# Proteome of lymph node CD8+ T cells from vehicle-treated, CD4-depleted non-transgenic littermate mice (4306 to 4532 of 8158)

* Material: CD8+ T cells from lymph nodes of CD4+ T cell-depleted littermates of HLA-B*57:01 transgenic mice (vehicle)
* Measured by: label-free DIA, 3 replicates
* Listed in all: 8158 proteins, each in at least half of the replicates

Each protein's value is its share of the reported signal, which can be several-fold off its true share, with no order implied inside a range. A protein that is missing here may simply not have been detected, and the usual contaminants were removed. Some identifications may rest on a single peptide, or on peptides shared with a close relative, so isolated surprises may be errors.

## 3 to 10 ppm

| gene name | description |
| --- | --- |
| Abca7 | ATP-binding cassette sub-family A member 7 |
| Abcc1 | Multidrug resistance-associated protein 1 |
| Abhd17b | Alpha/beta hydrolase domain-containing protein 17B |
| Abhd6 | Monoacylglycerol lipase ABHD6 |
| Abtb2 | Ankyrin repeat and BTB/POZ domain-containing protein 2 |
| Afg3l1 | Mitochondrial inner membrane m-AAA protease component AFG3L1 |
| Aldh1l1 | Cytosolic 10-formyltetrahydrofolate dehydrogenase |
| Alkbh4 | Alpha-ketoglutarate-dependent dioxygenase alkB homolog 4 |
| Amfr | E3 ubiquitin-protein ligase AMFR |
| Anapc5 | Anaphase-promoting complex subunit 5 |
| Arfgef1 | Brefeldin A-inhibited guanine nucleotide-exchange protein 1 |
| Arid4b | AT-rich interactive domain-containing protein 4B |
| Atp6ap1 | V-type proton ATPase subunit S1 |
| Atxn1 | Ataxin-1 |
| Atxn1l | Ataxin-1-like |
| Bad | Bcl2-associated agonist of cell death |
| Bag4 | BAG family molecular chaperone regulator 4 |
| Bet1 | BET1 homolog |
| Bicd2 | Protein bicaudal D homolog 2 |
| Bmp2k | BMP-2-inducible protein kinase |
| Bnip2 | BCL2/adenovirus E1B 19 kDa protein-interacting protein 2 |
| Brwd1 | Bromodomain and WD repeat-containing protein 1 |
| Bscl2 | Seipin |
| Bst2 | Bone marrow stromal antigen 2 |
| Btg1 | Protein BTG1 |
| C1galt1 | Glycoprotein-N-acetylgalactosamine 3-beta-galactosyltransferase 1 |
| Casp7 | Caspase-7 |
| Cdk7 | Cyclin-dependent kinase 7 |
| Cdkn1b | Cyclin-dependent kinase inhibitor 1B |
| Cep97 | Centrosomal protein of 97 kDa |
| Chmp3 | Charged multivesicular body protein 3 |
| Chmp7 | Charged multivesicular body protein 7 |
| Clic4 | Chloride intracellular channel protein 4 |
| Cnn3 | Calponin-3 |
| Cnst | Consortin |
| Cog7 | Conserved oligomeric Golgi complex subunit 7 |
| Creld2 | Protein disulfide isomerase Creld2 |
| Crk | Adapter molecule crk |
| Ctdnep1 | CTD nuclear envelope phosphatase 1 |
| Ctdsp1 | Carboxy-terminal domain RNA polymerase II polypeptide A small phosphatase 1 |
| Ctla2a | Protein CTLA-2-alpha |
| Cul4a | Cullin-4A |
| Cwc25 | Pre-mRNA-splicing factor CWC25 homolog |
| D8Ertd738e | Leydig cell tumor 10 kDa protein homolog |
| Dap | Death-associated protein 1 |
| Dcaf11 | DDB1- and CUL4-associated factor 11 |
| Ddrgk1 | DDRGK domain-containing protein 1 |
| Ddx28 | Probable ATP-dependent RNA helicase DDX28 |
| Dennd10 | DENN domain-containing protein 10 |
| Dnajc15 | DnaJ homolog subfamily C member 15 |
| Dnase1 | Deoxyribonuclease-1 |
| Dph1 | 2-(3-amino-3-carboxypropyl)histidine synthase subunit 1 |
| Dph7 | Diphthine methyltransferase |
| Dpp8 | Dipeptidyl peptidase 8 |
| Dtd2 | D-aminoacyl-tRNA deacylase 2 |
| Dusp11 | RNA/RNP complex-1-interacting phosphatase |
| Ears2 | Nondiscriminating glutamyl-tRNA synthetase EARS2, mitochondrial |
| Eeig1 | Early estrogen-induced gene 1 protein |
| Efr3a | Protein EFR3 homolog A |
| Ehhadh | Peroxisomal bifunctional enzyme |
| Elk3 | ETS domain-containing protein Elk-3 |
| Ell | RNA polymerase II elongation factor ELL |
| Emc6 | ER membrane protein complex subunit 6 |
| Entpd5 | Ectonucleoside triphosphate diphosphohydrolase 5 |
| Epb41l2 | Band 4.1-like protein 2 |
| Ergic1 | Endoplasmic reticulum-Golgi intermediate compartment protein 1 |
| Ets1 | Protein C-ets-1 |
| Extl3 | Exostosin-like 3 |
| Eya3 | Protein phosphatase EYA3 |
| Fahd2a | Oxaloacetate tautomerase Fahd2a, mitochondrial |
| Far1 | Fatty acyl-CoA reductase 1 |
| Fbrs | Probable fibrosin-1 |
| Fbxl20 | F-box/LRR-repeat protein 20 |
| Fbxo6 | F-box only protein 6 |
| Fis1 | Mitochondrial fission 1 protein |
| FRRS1 | Ferric-chelate reductase 1 |
| Fsaf1 | 40S small subunit processome assembly factor 1 |
| Fundc2 | FUN14 domain-containing protein 2 |
| Gale | UDP-glucose 4-epimerase |
| Galnt12 | Polypeptide N-acetylgalactosaminyltransferase 12 |
| Gan | Gigaxonin |
| Gatb | Glutamyl-tRNA(Gln) amidotransferase subunit B, mitochondrial |
| Gcc2 | GRIP and coiled-coil domain-containing protein 2 |
| Gla | Alpha-galactosidase A |
| Gle1 | mRNA export factor GLE1 |
| Gna11 | Guanine nucleotide-binding protein subunit alpha-11 |
| Gnptg | N-acetylglucosamine-1-phosphotransferase subunit gamma |
| Golga4 | Golgin subfamily A member 4 |
| Golga5 | Golgin subfamily A member 5 |
| Golga7 | Golgin subfamily A member 7 |
| Gpalpp1 | GPALPP motifs-containing protein 1 |
| Gpnmb | Transmembrane glycoprotein NMB |
| Gpr183 | G-protein coupled receptor 183 |
| Gstcd | Glutathione S-transferase C-terminal domain-containing protein |
| Icmt | Protein-S-isoprenylcysteine O-methyltransferase |
| Il2rb | Interleukin-2 receptor subunit beta |
| Il6ra | Interleukin-6 receptor subunit alpha |
| Inf2 | Inverted formin-2 |
| Ing4 | Inhibitor of growth protein 4 |
| Isca1 | Iron-sulfur cluster assembly 1 homolog, mitochondrial |
| Iscu | Iron-sulfur cluster assembly enzyme ISCU |
| Itga4 | Integrin alpha-4 |
| Itgam | Integrin alpha-M |
| Itpr1 | Inositol 1,4,5-trisphosphate-gated calcium channel ITPR1 |
| Ivns1abp | Influenza virus NS1A-binding protein homolog |
| Jak3 | Tyrosine-protein kinase JAK3 |
| Jmjd6 | Bifunctional arginine demethylase and lysyl-hydroxylase JMJD6 |
| Kansl1 | KAT8 regulatory NSL complex subunit 1 |
| Kansl3 | KAT8 regulatory NSL complex subunit 3 |
| Katna1 | Katanin p60 ATPase-containing subunit A1 |
| Kmt2a | Histone-lysine N-methyltransferase 2A |
| Kyat3 | Kynurenine--oxoglutarate transaminase 3 |
| Lemd2 | LEM domain-containing protein 2 |
| Lipt1 | Lipoyl amidotransferase LIPT1, mitochondrial |
| Lmo4 | LIM domain transcription factor LMO4 |
| Lpp | Lipoma-preferred partner homolog |
| Lrrc1 | Leucine-rich repeat-containing protein 1 |
| Lxn | Latexin |
| Lyn | Tyrosine-protein kinase Lyn |
| Mbd1 | Methyl-CpG-binding domain protein 1 |
| Med16 | Mediator of RNA polymerase II transcription subunit 16 |
| Med21 | Mediator of RNA polymerase II transcription subunit 21 |
| Mettl2 | tRNA N(3)-cytidine methyltransferase METTL2 |
| Mff | Mitochondrial fission factor |
| Mfn1 | Mitofusin-1 |
| Mgst3 | Glutathione S-transferase 3, mitochondrial |
| Mipep | Mitochondrial intermediate peptidase |
| Mpeg1 | Macrophage-expressed gene 1 protein |
| Mrc1 | Macrophage mannose receptor 1 |
| Mrpl28 | Large ribosomal subunit protein bL28m |
| Mrpl4 | Large ribosomal subunit protein uL4m |
| Mrpl54 | Large ribosomal subunit protein mL54 |
| Mrps6 | Small ribosomal subunit protein bS6m |
| Msl1 | Male-specific lethal 1 homolog |
| Mtm1 | Myotubularin |
| Mtmr1 | Phosphatidylinositol-3-phosphate phosphatase MTMR1 |
| Mvd | Diphosphomevalonate decarboxylase |
| Mynn | Myoneurin |
| Myo1c | Unconventional myosin-Ic |
| Myof | Myoferlin |
| Ncf1 | Neutrophil cytosol factor 1 |
| Neu1 | Sialidase-1 |
| Nlrc3 | Protein NLRC3 |
| Noc3l | Nucleolar complex protein 3 homolog |
| Nrbp1 | Nuclear receptor-binding protein |
| Nup42 | Nucleoporin NUP42 |
| Oas1a | 2'-5'-oligoadenylate synthase 1A |
| Opa3 | Optic atrophy 3 protein homolog |
| Panx1 | Pannexin-1 |
| Pdhx | Pyruvate dehydrogenase protein X component, mitochondrial |
| Pdzd8 | PDZ domain-containing protein 8 |
| Pet117 | Protein PET117 homolog, mitochondrial |
| Pgap1 | GPI inositol-deacylase |
| Pip5k1a | Phosphatidylinositol 4-phosphate 5-kinase type-1 alpha |
| Pkn2 | Serine/threonine-protein kinase N2 |
| Plcg2 | 1-phosphatidylinositol 4,5-bisphosphate phosphodiesterase gamma-2 |
| Pon2 | Serum paraoxonase/arylesterase 2 |
| Prg2 | Bone marrow proteoglycan |
| Psme3ip1 | PSME3-interacting protein |
| Q8C5K5 | Uncharacterized protein CXorf38 homolog |
| Q9CWU4 | UPF0690 protein C1orf52 homolog |
| Q9D7E4 | UPF0449 protein C19orf25 homolog |
| Rab11fip1 | Rab11 family-interacting protein 1 |
| Rabep1 | Rab GTPase-binding effector protein 1 |
| Ralbp1 | RalA-binding protein 1 |
| Rasa4 | Ras GTPase-activating protein 4 |
| Reep4 | Receptor expression-enhancing protein 4 |
| Rictor | Rapamycin-insensitive companion of mTOR |
| Rnf181 | E3 ubiquitin-protein ligase RNF181 |
| Rnf2 | E3 ubiquitin-protein ligase RING2 |
| Rnf25 | E3 ubiquitin-protein ligase RNF25 |
| Rragb | Ras-related GTP-binding protein B |
| S100pbp | S100P-binding protein |
| Sdhaf2 | Succinate dehydrogenase assembly factor 2, mitochondrial |
| Senp5 | Sentrin-specific protease 5 |
| Serpina3k | Serine protease inhibitor A3K |
| Sesn3 | Sestrin-3 |
| Siae | Sialate O-acetylesterase |
| Sin3b | Paired amphipathic helix protein Sin3b |
| Slc25a35 | Solute carrier family 25 member 35 |
| Slc25a51 | Mitochondrial nicotinamide adenine dinucleotide transporter SLC25A51 |
| Slc4a2 | Anion exchange protein 2 |
| Smg9 | Nonsense-mediated mRNA decay factor SMG9 |
| Sp4 | Transcription factor Sp4 |
| Spg21 | Maspardin |
| Spice1 | Spindle and centriole-associated protein 1 |
| Srgap2 | SLIT-ROBO Rho GTPase-activating protein 2 |
| Stk25 | Serine/threonine-protein kinase 25 |
| Stn1 | CST complex subunit STN1 |
| Stx16 | Syntaxin-16 |
| Taf3 | Transcription initiation factor TFIID subunit 3 |
| Tango2 | Transport and Golgi organization 2 homolog |
| Tbck | TBC domain-containing protein kinase-like protein |
| Tceanc2 | Transcription elongation factor A N-terminal and central domain-containing protein 2 |
| Tcf20 | Transcription factor 20 |
| Tia1 | Cytotoxic granule associated RNA binding protein TIA1 |
| Tigar | Fructose-2,6-bisphosphatase TIGAR |
| Tk1 | Thymidine kinase, cytosolic |
| Tmem168 | Transmembrane protein 168 |
| Tmem41a | Transmembrane protein 41A |
| Tmsb10 | Thymosin beta-10 |
| Tnfrsf18 | Tumor necrosis factor receptor superfamily member 18 |
| Tnrc6b | Trinucleotide repeat-containing gene 6B protein |
| Tom1 | Target of Myb1 membrane trafficking protein |
| Tomm22 | Mitochondrial import receptor subunit TOM22 homolog |
| Trabd | TraB domain-containing protein |
| Trappc14 | Trafficking protein particle complex subunit 14 |
| Trim24 | Transcription intermediary factor 1-alpha |
| Trim27 | Zinc finger protein RFP |
| Trim3 | Tripartite motif-containing protein 3 |
| Trim32 | E3 ubiquitin-protein ligase TRIM32 |
| Ttc27 | Tetratricopeptide repeat protein 27 |
| Ttc33 | Tetratricopeptide repeat protein 33 |
| Ttc5 | Tetratricopeptide repeat protein 5 |
| Ttpal | Alpha-tocopherol transfer protein-like |
| Ubp1 | Upstream-binding protein 1 |
| Uck2 | Uridine-cytidine kinase 2 |
| Ufsp2 | Ufm1-specific protease 2 |
| Uhrf2 | E3 ubiquitin-protein ligase UHRF2 |
| Uqcc4 | Ubiquinol-cytochrome c reductase complex assembly factor 4 |
| Usp19 | Ubiquitin carboxyl-terminal hydrolase 19 |
| Vps33a | Vacuolar protein sorting-associated protein 33A |
| Xylt1 | Xylosyltransferase 1 |
| Zcrb1 | Zinc finger CCHC-type and RNA-binding motif-containing protein 1 |
| Znf280d | Zinc finger protein 280D |
| Znf48 | Zinc finger protein 48 |
| Znf524 | Zinc finger protein 524 |